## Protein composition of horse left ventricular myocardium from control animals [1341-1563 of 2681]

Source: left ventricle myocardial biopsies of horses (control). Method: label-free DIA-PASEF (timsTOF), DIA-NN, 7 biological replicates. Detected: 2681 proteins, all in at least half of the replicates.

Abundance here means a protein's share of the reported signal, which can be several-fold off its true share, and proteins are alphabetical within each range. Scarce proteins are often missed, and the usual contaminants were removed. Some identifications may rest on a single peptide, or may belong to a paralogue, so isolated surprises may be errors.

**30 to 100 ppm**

| Gene name | Protein id | Protein |
| --- | --- | --- |
| A0A9L0RTY1 | A0A9L0RTY1 | Uncharacterized protein |
| A0A9L0T8X5 | A0A9L0T8X5 | Small ribosomal subunit protein uS14 |
| ACOX3 | A0A3Q2H4P8 | Acyl-coenzyme A oxidase |
| ACTL6A | A0A9L0STN6 | Isoform of F6ZMZ5, Actin like 6A |
| AGO2 | A0A5F5PW75 | Isoform of A0A9L0REA8, Protein argonaute-2 |
| AKAP12 | A0A3Q2H659 | A-kinase anchoring protein 12 |
| AMACR | A0A3Q2HGV9 | Alpha-methylacyl-CoA racemase |
| AMDHD2 | A0A9L0RTH9 | Amidohydrolase domain containing 2 |
| ANP32E | A0A3Q2HZU7 | Isoform of A0A9L0S1G9, Acidic leucine-rich nuclear phosphoprotein 32 family member |
| AOC3 | F6T7X3 | Amine oxidase |
| APEX1 | A0A9L0RWG4 | Apurinic/apyrimidinic endodeoxyribonuclease 1 |
| ARL8B | A0A9L0RTD4 | Isoform of F6RIG2, ADP ribosylation factor like GTPase 8B |
| ARPC1B | A0A3Q2I591 | Isoform of A0A3Q2HCF8, Actin related protein 2/3 complex subunit 1B |
| ARSB | A0A9L0TJP8 | Isoform of A0A5F5PI48, Arylsulfatase B |
| ART4 | A0A5F5PN68 | NAD(P)(+)--arginine ADP-ribosyltransferase |
| ATPAF2 | A0A9L0RTE3 | Isoform of A0A3Q2HNV9, ATP synthase mitochondrial F1 complex assembly factor 2 |
| BPNT1 | A0A3Q2HBV4 | Isoform of F6UIC2, 3'(2'), 5'-bisphosphate nucleotidase 1 |
| C14H5orf63 | A0A9L0QYJ5 | Isoform of A0A9L0SQM4, Chromosome 14 C5orf63 homolog |
| C1H15orf40 | A0A5F5PF70 | Homer scaffold protein 2 |
| C2H1orf50 | A0A9L0SD47 | DUF2452 domain-containing protein |
| C9 | P48770 | Complement component C9 |
| CALD1 | A0A3Q2GUE8 | Isoform of A0A3Q2I686, Caldesmon 1 |
| CAMK2B | A0A3Q2H701 | Isoform of A0A3Q2I7U5, calcium/calmodulin-dependent protein kinase |
| CAPRIN1 | A0A5F5PH36 | Isoform of A0A5F5PSJ5, Cell cycle associated protein 1 |
| CARS1 | F6ZJG1 | cysteine--tRNA ligase |
| CAVIN3 | F7DT73 | Caveolae associated protein 3 |
| CCDC124 | A0A9L0RI33 | Coiled-coil domain containing 124 |
| CCT3 | A0A9L0SN21 | Isoform of F6V3D5, Chaperonin containing TCP1 subunit 3 |
| CCT4 | A0A3Q2I8U0 | Isoform of F6Z6Q7, T-complex protein 1 subunit delta |
| CD93 | A0A9L0R7T6 | Isoform of F6TH29, CD93 molecule |
| CDKN2C | F6SQE6 | Cyclin dependent kinase inhibitor 2C |
| CHCHD10 | A0A5F5PRD2 | Coiled-coil-helix-coiled-coil-helix domain containing 10 |
| CHCHD7 | F6QTT0 | Coiled-coil-helix-coiled-coil-helix domain containing 7 |
| CHMP1B | A0A9L0RKV5 | Charged multivesicular body protein 1B |
| CLIC1 | F6ZHQ5 | Chloride intracellular channel protein |
| CLIC5 | A0A3Q2H2M2 | Isoform of A0A3Q2I8W6, Chloride intracellular channel protein |
| CLTB | A0A3Q2IID0 | Isoform of F6YRX7, Clathrin light chain |
| CLU | Q29482 | Clusterin |
| CMC1 | A0A5F5Q4U1 | Isoform of A0A9L0R1E3, COX assembly mitochondrial protein |
| CNN3 | A0A3Q2I3T1 | Isoform of A0A9L0TSQ5, Calponin |
| COA7 | F7C2W7 | Isoform of A0A9L0TSI8, Cytochrome c oxidase assembly factor 7 |
| COL14A1 | A0A9L0RD15 | Collagen type XIV alpha 1 chain |
| COQ8A | A0A9L0SB36 | Coenzyme Q8A |
| COX14 | A0A3Q2HUB0 | Uncharacterized protein |
| COX20 | F6V4J1 | Cytochrome c oxidase assembly protein COX20, mitochondrial |
| CPT1B | A0A5F5PWB0 | Isoform of F6S972, carnitine O-palmitoyltransferase |
| CSE1L | A0A5F5PFA0 | Isoform of A0A9L0TK79, Exportin-2 |
| CSNK2B | F6UJ03 | Isoform of F6U5M8, Casein kinase II subunit beta |
| CSTA | F6YCC0 | Cystatin A |
| CTSA | A0A3Q2HC96 | Isoform of F6QJ78, Carboxypeptidase |
| CUL1 | A0A9L0RG66 | Cullin 1 |
| DARS2 | A0A3Q2HM61 | Isoform of F6STJ2, Aspartyl-tRNA synthetase 2, mitochondrial |
| DAZAP1 | A0A5F5PGQ6 | Isoform of F6VE09, DAZ associated protein 1 |
| DOC2G | A0A3Q2LJ93 | Isoform of A0A5F5PQI1, Double C2 domain gamma |
| DPP7 | F6YP32 | Dipeptidyl peptidase 7 |
| DYNC1H1 | A0A9L0REI6 | Isoform of A0A9L0TRH1, Dynein cytoplasmic 1 heavy chain 1 |
| DYNLL1 | A0A9L0RNR2 | Uncharacterized protein |
| ECM1 | F6QYS3 | Extracellular matrix protein 1 |
| EFEMP1 | F6PVG3 | EGF containing fibulin extracellular matrix protein 1 |
| EIF1B | F7AXR6 | Eukaryotic translation initiation factor 1B |
| EIF2S1 | A0A9L0TM85 | Eukaryotic translation initiation factor 2 subunit alpha |
| EIF4A2 | A0A9L0RLT1 | Eukaryotic translation initiation factor 4A2 |
| EPB41 | A0A3Q2HSH6 | Isoform of F6UPJ3, Protein 4.1 |
| EPB41L2 | A0A3Q2GXY2 | Isoform of A0A3Q2LMX0, Erythrocyte membrane protein band 4.1 like 2 |
| FBLN5 | A0A3Q2HNH8 | Fibulin 5 |
| FERMT2 | A0A3Q2HLX7 | Isoform of A0A9L0S7S8, FERM domain containing kindlin 2 |
| FLOT2 | A0A3Q2I060 | Isoform of A0A9L0S2N0, Flotillin |
| FOLR2 | A0A3Q2LMS3 | Folate receptor beta |
| FTL | P02791 | Ferritin light chain |
| FUS | A0A3Q2HE43 | Isoform of A0A9L0SJ29, FUS RNA binding protein |
| FXN | A0A3Q2HCE4 | Frataxin, mitochondrial |
| GADD45GIP1 | F6Z3P3 | Large ribosomal subunit protein mL64 |
| GALK1 | F7DHW2 | Galactokinase 1 |
| GALM | A0A3Q2HL03 | Isoform of A0A9L0SBB2, Galactose mutarotase |
| GALT | A0A3Q2HXT6 | Isoform of A0A9L0SEX3, Galactose-1-phosphate uridylyltransferase |
| GAMT | A0A9L0R455 | Isoform of A0A9L0TBM9, Guanidinoacetate N-methyltransferase |
| GATB | A0A3Q2I4T3 | Isoform of F6SQG2, Glutamyl-tRNA(Gln) amidotransferase subunit B, mitochondrial |
| GLS | A0A9L0SIH8 | Glutaminase |
| GMPPB | F6VTV5 | mannose-1-phosphate guanylyltransferase |
| GNAO1 | F6ZUY5 | Isoform of A0A3Q2LGA4, G protein subunit alpha o1 |
| GNB2 | A0A9L0RIL4 | Isoform of F6WQ61, G protein subunit beta 2 |
| H2AC10 | A0A9L0SAS0 | Histone H2A |
| HDGFL3 | A0A9L0SLF5 | Isoform of A0A9L0SNS3, HDGF like 3 |
| HMOX2 | F6Z702 | heme oxygenase (biliverdin-producing) |
| HNRNPC | A0A3Q2I630 | Isoform of F6SNV2, Heterogeneous nuclear ribonucleoprotein C |
| HNRNPUL1 | A0A9L0SFZ9 | Isoform of F6X440, Heteroous nuclear ribonucleoprotein U like 1 |
| HS1BP3 | A0A9L0RSH3 | Isoform of F6Q1Z1, HCLS1 binding protein 3 |
| IARS1 | A0A5F5PJ23 | isoleucine--tRNA ligase |
| IGHE | A0A9L0S2W4 | Immunoglobulin heavy constant epsilon |
| IL1RAP | A0A5F5PI46 | Isoform of F7ASE1, Interleukin 1 receptor accessory protein |
| ITIH3 | A0A3Q2HN28 | Isoform of F7AE68, Inter-alpha-trypsin inhibitor heavy chain 3 |
| ITIH4 | A0A3Q2H3F6 | Inter-alpha-trypsin inhibitor heavy chain 4 |
| KRAS | A0A5F5PFW9 | Isoform of A0A5F5Q049, KRAS proto-onco, GTPase |
| LARS2 | A0A5F5PSK7 | Isoform of A0A3Q2I0Z6, leucine--tRNA ligase |
| LCMT1 | A0A3Q2HIY8 | Leucine carboxyl methyltransferase 1 |
| LGALS3 | A0A3Q2GXQ7 | Galectin |
| LHPP | A0A3Q2KRY0 | Isoform of A0A9L0RV85, Phospholysine phosphohistidine inorganic pyrophosphate phosphatase |
| LIAS | A0A5F5PXV2 | Isoform of A0A9L0R6J8, Lipoyl synthase, mitochondrial |
| LOC100061656 | F6QAD8 | Alpha-2-macroglobulin |
| LOC100070616 | A0A9L0RAV3 | NADP-dependent oxidoreductase domain-containing protein |
| LOC100146833 | A0A9L0SWR7 | aldehyde oxidase |
| LOC100147364 | F7A6J6 | 2-iminobutanoate/2-iminopropanoate deaminase |
| LOC100630758 | A0A3Q2KSW5 | Isoform of A0A9L0S3W6, Cytochrome c oxidase subunit 7B |
| LRRC20 | A0A9L0R7U6 | Isoform of A0A9L0TG65, Leucine rich repeat containing 20 |
| LSM8 | F6Z555 | U6 snRNA-associated Sm-like protein LSm8 |
| LXN | A0A9L0S1Q2 | Isoform of A0A9L0SZA4, Uncharacterized protein |
| LYRM9 | A0A9L0RA83 | LYR motif containing 9 |
| MAN2C1 | F6YTG8 | alpha-mannosidase |
| MANF | A0A9L0TPQ3 | Isoform of F6U999, Mesencephalic astrocyte derived neurotrophic factor |
| MAOA | Q5NU32 | Amine oxidase [flavin-containing] A |
| MAPK14 | A0A9L0RKD4 | Mitogen-activated protein kinase 14 |
| MAVS | A0A9L0RF21 | Isoform of A0A3Q2ICL5, Mitochondrial antiviral signaling protein |
| MBNL2 | A0A3Q2H9V6 | Isoform of F6U7Z6, Muscleblind like splicing regulator 2 |
| MESD | F7DAK8 | Isoform of A0A9L0RLD7, LRP chaperone MESD |
| MFAP4 | A0A3Q2HNH0 | Isoform of F6ZHA6, Microfibril associated protein 4 |
| MFGE8 | A0A9L0SLM5 | Isoform of F7B0S3, Milk fat globule EGF and factor V/VIII domain containing |
| MOCS1 | A0A3Q2LQJ5 | Isoform of A0A9L0SBH6, Molybdenum cofactor synthesis 1 |
| MRPL15 | A0A3Q2LQ76 | Large ribosomal subunit protein uL15m |
| MRPL3 | A0A5F5PUH6 | Isoform of A0A9L0SX72, Large ribosomal subunit protein uL3m |
| MRPL37 | A0A3Q2H0L8 | Mitochondrial ribosomal protein L37 |
| MRPL39 | A0A9L0R7A2 | Isoform of A0A9L0RZG3, Mitochondrial ribosomal protein L39 |
| MRPL40 | A0A9L0TIR7 | Mitochondrial ribosomal protein L40 |
| MRPL41 | A0A3Q2HEN8 | Mitochondrial ribosomal protein L41 |
| MRPL45 | A0A5F5PIC1 | Isoform of A0A9L0R3L4, Mitochondrial ribosomal protein L45 |
| MRPL46 | A0A9L0S493 | Mitochondrial ribosomal protein L46 |
| MRPL9 | F6W163 | Isoform of A0A3Q2I615, Large ribosomal subunit protein bL9m |
| MT-ATP6 | P48662 | ATP synthase F(0) complex subunit a |
| MT-CYB | P48665 | Cytochrome b |
| MT-ND1 | P48652 | NADH-ubiquinone oxidoreductase chain 1 |
| MTARC2 | F7BNX8 | Mitochondrial amidoxime reducing component 2 |
| MVK | A0A5F5PFK0 | Isoform of A0A5F5PNU8, Mevalonate kinase |
| MYG1 | F7AF73 | Isoform of A0A3Q2HYW2, MYG1 exonuclease |
| MYH11 | A0A9L0S090 | Isoform of F6W6G5, Myosin heavy chain 11 |
| MYOC | F6QKR7 | Myocilin |
| MYOZ2 | F6SZT9 | Myozenin 2 |
| NAA10 | A0A5F5Q226 | Isoform of F6VM75, N-terminal amino-acid N(alpha)-acetyltransferase NatA |
| NDRG4 | A0A3Q2I5R0 | Isoform of A0A9L0T850, NDRG family member 4 |
| NEBL | F7CK56 | Nebulette |
| NIPSNAP3A | A0A9L0RSV7 | Isoform of A0A9L0RCA9, Uncharacterized protein |
| NPLOC4 | A0A9L0RMF8 | Isoform of A0A9L0T901, NPL4 homolog, ubiquitin recognition factor |
| NTAQ1 | A0A3Q2I1U5 | Protein N-terminal glutamine amidohydrolase |
| NTPCR | F6W380 | Nucleoside-triphosphatase, cancer-related |
| NUCB2 | A0A5F5PF53 | Isoform of A0A9L0TMZ6, Nucleobindin 2 |
| OBSCN | A0A9L0R4S1 | Isoform of A0A9L0SKN7, Obscurin, cytoskeletal calmodulin and titin-interacting RhoGEF |
| OSBPL1A | F7CW96 | Oxysterol-binding protein |
| OSGEP | F7C4W2 | Isoform of A0A9L0SPP9, N(6)-L-threonylcarbamoyladenine synthase |
| OSTF1 | A0A3Q2HUF7 | Isoform of F7BV78, Osteoclast stimulating factor 1 |
| PAFAH1B2 | A0A9L0RNT8 | Platelet activating factor acetylhydrolase 1b catalytic subunit 2 |
| PDIA6 | A0A5F5PFG7 | Isoform of A0A9L0RAL3, Protein disulfide-isomerase A6 |
| PDXK | A0A9L0T5A6 | Pyridoxal kinase |
| PFDN4 | A0A3Q2HFH1 | Prefoldin subunit 4 |
| PGK2 | Q8MIF7 | Phosphoglycerate kinase 2 |
| PHKG2 | A0A9L0S3U2 | Phosphorylase kinase catalytic subunit gamma 2 |
| PITPNB | A0A3Q2HR15 | Isoform of F6QUJ0, Phosphatidylinositol transfer protein beta |
| PLBD1 | A0A9L0S1D6 | Phospholipase B domain containing 1 |
| PLD3 | F6ZRU5 | Phospholipase D family member 3 |
| POLDIP2 | A0A3Q2KLL8 | DNA polymerase delta interacting protein 2 |
| PPIH | A0A3Q2ICA3 | Isoform of F6YTQ2, Peptidyl-prolyl cis-trans isomerase |
| PPM1A | A0A3Q2LGV8 | Isoform of F6XBL5, protein-serine/threonine phosphatase |
| PPP1R11 | F7CUN1 | Isoform of A0A9L0TKD4, E3 ubiquitin-protein ligase PPP1R11 |
| PPP1R1A | A0A3Q2HRU2 | Protein phosphatase 1 regulatory inhibitor subunit 1A |
| PRDM5 | A0A3Q2GSI7 | Isoform of A0A9L0S215, Zinc finger protein |
| PRKAA2 | Q2LGF9 | Isoform of A0A9L0RF40, 5'-AMP-activated protein kinase catalytic subunit alpha-2 |
| PTGR3 | F6W1Z7 | Prostaglandin reductase 3 |
| PTPA | A0A5F5PWU1 | Serine/threonine-protein phosphatase 2A activator |
| PTPRM | F7CQK2 | Isoform of A0A3Q2GYC1, protein-tyrosine-phosphatase |
| QARS1 | F6WN90 | glutamine--tRNA ligase |
| RAB10 | A0A3Q2H5J5 | Isoform of A0A9L0TTF0, RAB10, member RAS onco family |
| RAB12 | F7DIV5 | RAB12, member RAS onco family |
| RAB21 | A0A9L0SAU6 | Isoform of A0A9L0RCY4, RAB21, member RAS onco family |
| RABGGTB | A0A9L0R3F1 | Rab geranylgeranyltransferase subunit beta |
| RADX | F6RN81 | RPA1 related single stranded DNA binding protein, X-linked |
| RBX1 | A0A3Q2H592 | Isoform of A0A9L0TDI3, Ring-box 1 |
| RDX | A0A3Q2I4S3 | Isoform of A0A5F5PUZ1, Radixin |
| RPL10A | A0A9L0TBX2 | Ribosomal protein L10a |
| RPL15 | F6RMA4 | Ribosomal protein L15 |
| RPL23 | A0A3Q2LDJ2 | Large ribosomal subunit protein uL14 |
| RPL31 | A0A5F5PPD6 | Isoform of F6YC23, Large ribosomal subunit protein eL31 |
| RPL5 | A0A5K1VP18 | Ribosomal protein L5 |
| RPS6 | F6V9Q3 | 40S ribosomal protein S6 |
| RRAS | F6X0L9 | RAS related |
| RTN3 | A0A3Q2HG95 | Isoform of A0A9L0SDJ3, Reticulon |
| RYR2 | A0A9L0S3R0 | Isoform of F6WYX2, Ryanodine receptor 2 |
| S100B | F6RF49 | Protein S100 |
| SCPEP1 | A0A3Q2H6B6 | Isoform of F7ACF3, Carboxypeptidase |
| SELENOO | F6PQA1 | Selenoprotein O |
| SGCB | A0A9L0RBS9 | Sarcoglycan beta |
| SH3GLB1 | A0A3Q2GTP1 | Isoform of F6YRF3, Endophilin-B1 |
| SLC25A10 | F6WAP2 | Solute carrier family 25 member 10 |
| SLC29A1 | A0A3Q2HRQ8 | Solute carrier family 29 member 1 |
| SLC9B2 | A0A9L0RSG7 | Isoform of A0A9L0T2D2, Solute carrier family 9 member B2 |
| SMIM20 | A0A5F5PEK0 | Small integral membrane protein 20 |
| SNRNP70 | F7BMY5 | U1 small nuclear ribonucleoprotein 70 kDa |
| SNRPD1 | F7CNE1 | Small nuclear ribonucleoprotein Sm D1 |
| SOCS2 | A0A3Q2HZ29 | Isoform of A0A3Q2LMJ0, Suppressor of cytokine signaling 2 |
| SPAG7 | A0A5F5PEJ5 | Sperm associated antigen 7 |
| SPG7 | A0A9L0RUD0 | Isoform of A0A3Q2HY40, SPG7 matrix AAA peptidase subunit, paraplegin |
| SRA1 | F7CNG7 | Steroid receptor RNA activator 1 |
| SRSF1 | F6YHN4 | Serine/arginine-rich splicing factor 1 |
| SRSF7 | A0A3Q2HX46 | Isoform of A0A9L0S897, Serine and arginine rich splicing factor 7 |
| STUB1 | F7DNP2 | STIP1 homology and U-box containing protein 1 |
| TBC1D31 | A0A9L0TGW7 | Isoform of F6RDC5, TBC1 domain family member 31 |
| TCAP | F6ZRJ3 | Titin-cap |
| TCP1 | A0A3Q2HLJ5 | T-complex protein 1 subunit alpha |
| THA1 | A0A9L0SRY8 | Threonine aldolase 1 |
| TK2 | A0A5F5PLY0 | Isoform of F7DIC6, Thymidine kinase 2 |
| TMX3 | A0A9L0R4N8 | Isoform of A0A9L0RXC6, Thioredoxin related transmembrane protein 3 |
| TNS1 | A0A3Q2H2N4 | Isoform of A0A3Q2H7S4, Tensin 1 |
| TRIM26 | A0A9L0SCL9 | Tripartite motif containing 26 |
| TSN | A0A9L0R156 | Isoform of A0A9L0TAU3, Translin |
| TTLL12 | F6WRP1 | Tubulin tyrosine ligase like 12 |
| TUBB6 | F6XCF2 | Tubulin beta chain |
| TUBGCP6 | F6R8L3 | Tubulin gamma complex associated protein 6 |
| UAP1L1 | A0A3Q2GW03 | Isoform of A0A3Q2HD63, UDP-N-acetylglucosamine pyrophosphorylase 1 like 1 |
| UBE2V1 | F7BE95 | Ubiquitin conjugating enzyme E2 V1 |
| UBL5 | A0A5F5PGR3 | Ubiquitin-like protein 5 |
| UBQLN1 | A0A5F5PYY1 | Isoform of F7BRQ1, Ubiquilin 1 |
| UGDH | A0A3Q2HZR9 | UDP-glucose 6-dehydrogenase |
| USP5 | A0A9L0TP77 | Isoform of A0A9L0TL35, Ubiquitin specific peptidase 5 |
| VARS2 | A0A3Q2KYN3 | Isoform of F6UGH0, General transcription factor IIH subunit 4 |
| WWC3 | A0A3Q2L1B9 | Isoform of A0A5F5PV81, WWC family member 3 |
| YWHAB | A0A9L0RLM0 | Tyrosine 3-monooxygenase/tryptophan 5-monooxygenase activation protein beta |
| ZFAT | A0A3Q2HQ87 | Zinc finger and AT-hook domain containing |